== Homo sapiens SLC38A4 Sodium-coupled neutral amino acid transporter 4 ==

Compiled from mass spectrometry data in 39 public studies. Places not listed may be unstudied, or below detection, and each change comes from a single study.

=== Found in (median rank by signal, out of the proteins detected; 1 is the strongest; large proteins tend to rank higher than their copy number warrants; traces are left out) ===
MO3.13 cells  rank 1100 of 3200 (1 study)
liver  rank 2100 of 4900 (13 studies, middle half 1800 to 2700)
hepatocytes  rank 2000 of 4500 (5 studies, 1200 to 2500)
SUIT-2 cells  rank 1700 of 2500 (1 study)
liver spheroids  rank 3000 of 5900 (1 study)
Huh7 cells  rank 4300 of 7600 (1 study)
SH-SY5Y cells  rank 4600 of 8400 (1 study)
Huh7 cells (Homo sapiens with Severe acute respiratory syndrome coronavirus 2)  rank 4300 of 7600 (1 study)
RD cells  rank 4400 of 7700 (2 studies, 2200 to 6700)
metastatic pancreatic ductal adenocarcinoma tumor  rank 4500 of 7000 (1 study)
Caco-2 cells  rank 5000 of 7400 (1 study)
Caco-2 cells (Homo sapiens with Severe acute respiratory syndrome coronavirus 2)  rank 5000 of 7400 (1 study)

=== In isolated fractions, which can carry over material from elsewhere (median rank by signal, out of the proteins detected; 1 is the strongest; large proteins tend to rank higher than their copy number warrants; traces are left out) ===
myoblasts, membranes  rank 880 of 3000 (1 study)

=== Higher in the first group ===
osteogenic induction for 14 days vs growth medium (day 0), mock control cells [human ASC/TERT1 adipose-derived mesenchymal stem cells carrying an empty vector]: quantified only in mock day 14 (n=3)
day 1 vs day 0 of neuronal differentiation [H9 human embryonic stem cells differentiating into induced neurons by NGN2 induction]: 1.4x (n=2)
chloroquine vs untreated [small extracellular vesicles from human triple-negative breast cancer cells]: 1.6x (n=3)

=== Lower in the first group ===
vaccinia virus infection (18 h) vs mock [human HFFF-TERT fibroblasts, cell-surface glycoprotein enrichment]: 1.6x (n=2)
serum starvation (0.01% FBS, 1 day) vs complete medium [proliferative early-passage human IMR90 lung fibroblasts]: 3.3x (n=3)
hydrogen peroxide (2 h, lysed 24 h later) vs untreated [proliferative early-passage human IMR90 lung fibroblasts]: 2.4x (n=3)
day 4 vs day 0 of neuronal differentiation [H9 human embryonic stem cells differentiating into induced neurons by NGN2 induction]: 4.2x (n=2)
day 6 vs day 0 of neuronal differentiation [H9 human embryonic stem cells differentiating into induced neurons by NGN2 induction]: 5.8x (n=2)
day 8 vs day 0 of neuronal differentiation [H9 human embryonic stem cells differentiating into induced neurons by NGN2 induction]: 6x (n=2)
day 10 vs day 0 of neuronal differentiation [H9 human embryonic stem cells differentiating into induced neurons by NGN2 induction]: 6.1x (n=2)
day 12 vs day 0 of neuronal differentiation [H9 human embryonic stem cells differentiating into induced neurons by NGN2 induction]: 6.1x (n=2)
day 3 of neuronal differentiation vs undifferentiated iPSCs [human KOLF2.1J iPSCs differentiated into neurons in culture]: quantified only in day 0 (n=5)
hepatocellular carcinoma tumor vs matched adjacent non-tumor tissue [liver tissue of hepatocellular carcinoma patients]: 2.3x (n=8)
severe alcohol-related hepatitis vs healthy liver [RIPA-soluble protein fraction of human liver tissue]: 2.4x (n=11)
WEHI-092 (6 h) vs DMSO [human MDA-MB-231 breast cancer cells]: 1.5x (n=5)
IFN-γ (24 h) vs no IFN-γ, both with PTP4A1 siRNA [human NCI-H1944 lung adenocarcinoma cells]: 1.4x (n=3)
STAU1 knockdown vs control [human RD embryonal rhabdomyosarcoma cells]: 9.2x (n=3)
differentiation for 10 days vs undifferentiated, wild type [human SH-SY5Y neuroblastoma cells]: 8.3x (n=3)

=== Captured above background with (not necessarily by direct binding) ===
anti-PD-L1 proximity biotinylation pull-down vs IgG1 isotype control [streptavidin pull-downs of surface proximity-biotinylated proteins from human BLM melanoma cells]: 3.9x (n=3)
wild-type envelope pull-down vs control pull-down [anti-FLAG pull-downs from human Huh7 cells expressing FLAG-tagged dengue virus envelope protein]: quantified only in Huh7 WT E (n=3)
E273T envelope pull-down vs control pull-down [anti-FLAG pull-downs from human Huh7 cells expressing FLAG-tagged dengue virus envelope protein]: quantified only in Huh7 E273T (n=3)

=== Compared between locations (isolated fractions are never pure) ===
hepatic stellate cells vs hepatocytes [Homo sapiens]: quantified only in Hepatocytes (n=3)
liver sinusoidal endothelial cells vs hepatocytes [Homo sapiens]: quantified only in Hepatocytes (n=3)

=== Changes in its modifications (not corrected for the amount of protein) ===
S49 phosphorylation (Q969I6): vvDD-IL2 vaccinia virus infection vs mock [human PANC-1 pancreatic carcinoma cells]: 2x higher (n=4)
S49 phosphorylation (Q969I6): 8 days vs 0 min of differentiation [human pluripotent stem cells differentiating into cerebral organoids]: 1.5x lower (n=4)